Putative RNA-binding protein rbpA (BT_1887), Bacteroides thetaiotaomicron [Q8A6J4]

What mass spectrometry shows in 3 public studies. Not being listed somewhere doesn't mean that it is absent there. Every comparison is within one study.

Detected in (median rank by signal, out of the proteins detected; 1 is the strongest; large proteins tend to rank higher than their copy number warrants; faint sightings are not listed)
• cultured cells — rank 810 of 2000 (3 studies, 380 to 1300)

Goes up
• rokA (glucokinase) deletion vs wild type, in whole cells of Bacteroides thetaiotaomicron VPI-5482: 4.6-fold (n=5)
• rokA deletion in ppGpp0 background vs ppGpp0 alone, in whole cells of Bacteroides thetaiotaomicron VPI-5482: 1.9-fold (n=6)

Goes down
• ppGpp0 in rokA deletion vs rokA deletion alone, in whole cells of Bacteroides thetaiotaomicron VPI-5482: 2.7-fold (n=5)